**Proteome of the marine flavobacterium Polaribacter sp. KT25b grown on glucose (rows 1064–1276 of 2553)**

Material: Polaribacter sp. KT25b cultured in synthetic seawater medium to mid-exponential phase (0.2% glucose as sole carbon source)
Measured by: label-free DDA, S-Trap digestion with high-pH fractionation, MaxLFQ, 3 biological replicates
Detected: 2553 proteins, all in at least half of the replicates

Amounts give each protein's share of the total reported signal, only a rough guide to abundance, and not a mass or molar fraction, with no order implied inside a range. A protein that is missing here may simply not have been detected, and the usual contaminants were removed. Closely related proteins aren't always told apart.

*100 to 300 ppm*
3-dehydroquinate dehydratase (aroQ)
DNA primase (dnaG)
tRNA modification GTPase MnmE (mnmE)
Probable malate:quinone oxidoreductase (mqo)
3-hydroxyanthranilate 3,4-dioxygenase (nbaC)
3-methyl-2-oxobutanoate hydroxymethyltransferase (panB)
Peptidyl-tRNA hydrolase (pth)
50S ribosomal protein L27 (rpmA)
Holliday junction ATP-dependent DNA helicase RuvB (ruvB)
Lactaldehyde dehydrogenase (SAMN05216503_0044)
Uncharacterized protein (SAMN05216503_0094)
Acyltransferase (SAMN05216503_0117)
Alanine racemase (SAMN05216503_0143)
Cobalt-zinc-cadmium resistance protein CzcA (SAMN05216503_0159)
FAD:protein FMN transferase (SAMN05216503_0169)
Uncharacterized protein (SAMN05216503_0203)
TPR_REGION domain-containing protein (SAMN05216503_0207)
Uncharacterized protein (SAMN05216503_0241)
Uncharacterized protein (SAMN05216503_0267)
Metal-dependent hydrolase, endonuclease/exonuclease/phosphatase family (SAMN05216503_0333)
TonB-dependent outer membrane receptor, SusC/RagA subfamily, signature region (SAMN05216503_0639)
Uncharacterized protein (SAMN05216503_0702)
Uncharacterized hydrophobic domain-containing protein (SAMN05216503_0709)
Uncharacterized protein (SAMN05216503_0755)
Methyltransferase domain-containing protein (SAMN05216503_0780)
Tetratricopeptide repeat-containing protein (SAMN05216503_0851)
GTP cyclohydrolase 1 type 2 homolog (SAMN05216503_0862)
Transcriptional regulator, AraC family (SAMN05216503_0880)
Coproporphyrinogen oxidase (SAMN05216503_0888)
Probable transcriptional regulatory protein SAMN05216503_0909 (SAMN05216503_0909)
Protein-tyrosine phosphatase (SAMN05216503_0962)
Isochorismate synthase (SAMN05216503_1078)
DNA polymerase III, delta subunit (SAMN05216503_1091)
Por secretion system C-terminal sorting domain-containing protein (SAMN05216503_1171)
Uncharacterized protein (SAMN05216503_1216)
Antitoxin component YwqK of the YwqJK toxin-antitoxin module (SAMN05216503_1265)
3-hydroxybutyryl-CoA dehydrogenase (SAMN05216503_1291)
Peroxiredoxin Q/BCP (SAMN05216503_1316)
Uncharacterized protein (SAMN05216503_1322)
Outer membrane receptor proteins, mostly Fe transport (SAMN05216503_1323)
MORN repeat variant (SAMN05216503_1536)
Uncharacterized protein (SAMN05216503_1592)
Nitroreductase (SAMN05216503_1626)
Cytochrome c (SAMN05216503_1645)
Uncharacterized protein (SAMN05216503_1655)
Aspartate racemase (SAMN05216503_1691)
Response regulator receiver domain-containing protein (SAMN05216503_1800)
SusE outer membrane protein (SAMN05216503_1928)
Uncharacterized protein (SAMN05216503_1966)
Uncharacterized protein (SAMN05216503_1988)
Isopentenyl-diphosphate Delta-isomerase (SAMN05216503_2036)
L-glyceraldehyde 3-phosphate reductase (SAMN05216503_2064)
Uncharacterized protein (SAMN05216503_2079)
Outer membrane protein TolC (SAMN05216503_2087)
Outer membrane protein beta-barrel family protein (SAMN05216503_2088)
Uncharacterized protein (SAMN05216503_2089)
Protein involved in gliding motility GldG (SAMN05216503_2178)
Thump_like domain-containing protein (SAMN05216503_2204)
Ribosomal RNA small subunit methyltransferase E (SAMN05216503_2349)
Thioredoxin (SAMN05216503_2362)
Predicted unusual protein kinase regulating ubiquinone biosynthesis, AarF/ABC1/UbiB family (SAMN05216503_2470)
PAP2 superfamily protein (SAMN05216503_2519)
Sodium/proton antiporter, NhaD family (SAMN05216503_2532)
Uncharacterized protein (SAMN05216503_2570)
Uncharacterized protein (SAMN05216503_2649)
Ergothioneine biosynthesis protein EgtB (SAMN05216503_2685)
Uncharacterized protein (SAMN05216503_2735)
tRNA threonylcarbamoyladenosine biosynthesis protein TsaB (SAMN05216503_2759)
Methylglutaconyl-CoA hydratase (SAMN05216503_2771)
GH3 auxin-responsive promoter (SAMN05216503_2819)
L-asparaginase (SAMN05216503_2850)
Outer membrane receptor proteins, mostly Fe transport (SAMN05216503_2852)
tRNA-dihydrouridine synthase (SAMN05216503_2859)
ATP-binding cassette, subfamily F, uup (SAMN05216503_2892)
dTDP-glucose 4,6-dehydratase (SAMN05216503_2911)
Outer membrane receptor proteins, mostly Fe transport (SAMN05216503_3102)
Tryptophan 2,3-dioxygenase apoenzyme (SAMN05216503_3140)
Response regulator receiver domain-containing protein (SAMN05216503_3174)
Biotin carboxyl carrier protein of acetyl-CoA carboxylase (SAMN05216503_3184)
Transcriptional regulator, TetR family (SAMN05216503_3228)
Uncharacterized protein (SAMN05216503_3236)
ABC-2 type transport system ATP-binding protein (SAMN05216503_3250)
Hydrophobic/amphiphilic exporter-1, HAE1 family (SAMN05216503_3300)
Glycerol-3-phosphate dehydrogenase (SAMN05216503_3313)
Methyltransferase domain-containing protein (SAMN05216503_3345)
Allantoate deiminase (SAMN05216503_3471)
Carboxyl-terminal processing protease (SAMN05216503_3489)
TonB-linked outer membrane protein, SusC/RagA family (SAMN05216503_3500)
Por secretion system C-terminal sorting domain-containing protein (SAMN05216503_3526)
Beta-galactosidase (SAMN05216503_3531)
Por secretion system C-terminal sorting domain-containing protein (SAMN05216503_3540)
Sec-independent protein translocase protein TatC (tatC)
Queuine tRNA-ribosyltransferase (tgt)
Tryptophan synthase alpha chain (trpA)
tRNA pseudouridine synthase B (truB)

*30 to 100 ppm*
Nicotinate-nucleotide--dimethylbenzimidazole phosphoribosyltransferase (cobT)
GMP reductase (guaC)
Histidine biosynthesis bifunctional protein HisIE (hisI)
L-threonine dehydratase (ilvA)
Phosphatidylglycerol--prolipoprotein diacylglyceryl transferase (lgt)
Lipoprotein-releasing system ATP-binding protein LolD (lolD)
Demethylmenaquinone methyltransferase (menG)
Transcriptional regulator MraZ (mraZ)
Na(+)-translocating NADH-quinone reductase subunit D (nqrD)
Pyridoxine 5'-phosphate synthase (pdxJ)
Pyrroline-5-carboxylate reductase (proC)
Holliday junction ATP-dependent DNA helicase RuvA (ruvA)
Alpha-L-fucosidase 2 (SAMN05216503_0016)
Arylsulfatase A (SAMN05216503_0038)
Zn-dependent amino-or carboxypeptidase, M28 family (SAMN05216503_0066)
Trehalase (SAMN05216503_0081)
Uncharacterized protein (SAMN05216503_0084)
Hemolysin, contains CBS domains (SAMN05216503_0090)
Uncharacterized protein (SAMN05216503_0133)
Calcineurin-like phosphoesterase (SAMN05216503_0191)
Uncharacterized protein (SAMN05216503_0210)
Uncharacterized protein (SAMN05216503_0256)
RNA polymerase, sigma 54 subunit, RpoN/SigL (SAMN05216503_0260)
Transcriptional regulator (SAMN05216503_0311)
Uncharacterized conserved protein, DUF983 family (SAMN05216503_0320)
Lipid A 3-O-deacylase (PagL) (SAMN05216503_0362)
Uncharacterized protein (SAMN05216503_0459)
Transcriptional regulator, AraC family (SAMN05216503_0548)
Concentrative nucleoside transporter, CNT family (SAMN05216503_0559)
Dihydrofolate reductase (SAMN05216503_0562)
Glycerophosphoryl diester phosphodiesterase (SAMN05216503_0601)
Cell division transport system ATP-binding protein (SAMN05216503_0624)
Transglutaminase-like superfamily protein (SAMN05216503_0633)
Outer membrane insertion C-terminal signal (SAMN05216503_0638)
Trk system potassium uptake protein TrkA (SAMN05216503_0646)
Putative hydrolase of the HAD superfamily (SAMN05216503_0654)
Uncharacterized protein (SAMN05216503_0713)
Thioredoxin reductase (NADPH) (SAMN05216503_0718)
Carboxyl-terminal processing protease (SAMN05216503_0745)
Delta-aminolevulinic acid dehydratase (SAMN05216503_0883)
Uncharacterized protein (SAMN05216503_0922)
Putative hydrolase of the HAD superfamily (SAMN05216503_0957)
Stealth protein CR1, conserved region 1 (SAMN05216503_1012)
ATP-binding cassette, subfamily B, MsbA (SAMN05216503_1018)
KDO2-lipid IV(A) lauroyltransferase (SAMN05216503_1047)
ABC-2 family transporter protein (SAMN05216503_1074)
Phytoene desaturase (SAMN05216503_1185)
DUF4369 domain-containing protein (SAMN05216503_1240)
Iron complex outermembrane recepter protein (SAMN05216503_1259)
Por secretion system C-terminal sorting domain-containing protein (SAMN05216503_1267)
Cold-shock DNA-binding protein family (SAMN05216503_1269)
DNA segregation ATPase FtsK/SpoIIIE, S-DNA-T family (SAMN05216503_1279)
2',3'-cyclic-nucleotide 2'-phosphodiesterase/5'-or 3'-nucleotidase, 5'-nucleotidase family (SAMN05216503_1284)
Peptidase family S41 (SAMN05216503_1489)
Peroxiredoxin (SAMN05216503_1587)
DNA topoisomerase (SAMN05216503_1703)
Long-chain acyl-CoA synthetase (SAMN05216503_1704)
Uncharacterized protein (SAMN05216503_1752)
6-phosphofructokinase 1 (SAMN05216503_1762)
CheY chemotaxis protein or a CheY-like REC (Receiver) domain (SAMN05216503_1819)
Alkylhydroperoxidase AhpD family core domain-containing protein (SAMN05216503_1844)
Formimidoyltetrahydrofolate cyclodeaminase (SAMN05216503_1852)
Alginate lyase (SAMN05216503_1873)
Haem-NO-binding (SAMN05216503_1879)
Transcriptional regulator, LacI family (SAMN05216503_1925)
Starch-binding associating with outer membrane (SAMN05216503_1927)
Uncharacterized protein (SAMN05216503_1996)
Uncharacterized protein (SAMN05216503_2010)
3-deoxy-manno-octulosonate cytidylyltransferase (CMP-KDO synthetase) (SAMN05216503_2031)
Signal transduction histidine kinase (SAMN05216503_2042)
Quinol monooxygenase YgiN (SAMN05216503_2050)
Glycosyltransferase, catalytic subunit of cellulose synthase and poly-beta-1,6-N-acetylglucosamine synthase (SAMN05216503_2104)
Coenzyme A biosynthesis bifunctional protein CoaBC (SAMN05216503_2145)
Uncharacterized protein (SAMN05216503_2166)
Beta-N-acetylhexosaminidase (SAMN05216503_2208)
DNA sulfur modification protein DndD (SAMN05216503_2228)
dTDP-4-dehydrorhamnose reductase (SAMN05216503_2319)
Oxoglutarate dehydrogenase (succinyl-transferring) (SAMN05216503_2328)
Arylsulfatase A (SAMN05216503_2415)
Putative colanic acid biosynthesis acetyltransferase WcaF (SAMN05216503_2497)
Outer membrane transport energization protein TonB (SAMN05216503_2535)
Putative signal transducing protein (SAMN05216503_2596)
Pseudouridine synthase (SAMN05216503_2634)
Mevalonate kinase (SAMN05216503_2650)
3-hydroxy-3-methylglutaryl coenzyme A reductase (SAMN05216503_2651)
Uncharacterized protein (SAMN05216503_2755)
Uncharacterized protein (SAMN05216503_2817)
Uncharacterized protein (SAMN05216503_2818)
PDZ domain-containing protein (SAMN05216503_2858)
DtxR family transcriptional regulator, Mn-dependent transcriptional regulator (SAMN05216503_2874)
Uncharacterized protein (SAMN05216503_2882)
Putative colanic acid biosysnthesis UDP-glucose lipid carrier transferase (SAMN05216503_2900)
dTDP-4-dehydrorhamnose 3,5-epimerase (SAMN05216503_2909)
UPF0176 protein SAMN05216503_2987 (SAMN05216503_2987)
Pyruvate formate-lyase-activating enzyme (SAMN05216503_2989)
Uncharacterized protein (SAMN05216503_3020)
Thiol:disulfide interchange protein DsbD (SAMN05216503_3034)
Uncharacterized protein (SAMN05216503_3134)
GH3 auxin-responsive promoter (SAMN05216503_3157)
Putative hydrolase of the HAD superfamily (SAMN05216503_3161)
Transcriptional regulator, AsnC family (SAMN05216503_3182)
Uncharacterized metal-binding protein YceD, DUF177 family (SAMN05216503_3187)
Uncharacterized protein (SAMN05216503_3243)
Aldehyde dehydrogenase (NAD+) (SAMN05216503_3270)
Beta-aspartyl-peptidase (Threonine type) (SAMN05216503_3271)
Acetyltransferase (GNAT) family protein (SAMN05216503_3284)
Dolichol-phosphate mannosyltransferase (SAMN05216503_3285)
Uncharacterized protein (SAMN05216503_3291)
Aminopeptidase N (SAMN05216503_3391)
2-dehydro-3-deoxygluconokinase (SAMN05216503_3416)
Por secretion system C-terminal sorting domain-containing protein (SAMN05216503_3418)
Uncharacterized membrane protein (SAMN05216503_3476)
Putative sigma-54 modulation protein (SAMN05216503_3510)
Starch-binding associating with outer membrane (SAMN05216503_3533)
TonB-linked outer membrane protein, SusC/RagA family (SAMN05216503_3534)
Starch-binding associating with outer membrane (SAMN05216503_3535)
Sec-independent protein translocase protein TatA (tatA)
Anthranilate phosphoribosyltransferase (trpD)